Plasmodium berghei PBANKA_0601100 – mitochondrial phosphate carrier protein, putative

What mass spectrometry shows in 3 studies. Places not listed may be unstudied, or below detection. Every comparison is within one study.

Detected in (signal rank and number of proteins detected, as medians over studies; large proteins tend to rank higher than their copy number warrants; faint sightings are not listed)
schizonts	rank 180 of 1800 (1 study)
zygotes	rank 560 of 1200 (1 study)

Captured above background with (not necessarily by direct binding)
anti-RFP pull-downs from Plasmodium berghei ANKA gametocytes; mCherry-PP1c pull-down vs wild-type control pull-down: 3× (n=5)
anti-RFP pull-downs from Plasmodium berghei ANKA schizonts; mCherry-PP1c pull-down vs wild-type control pull-down: 2.6× (n=5)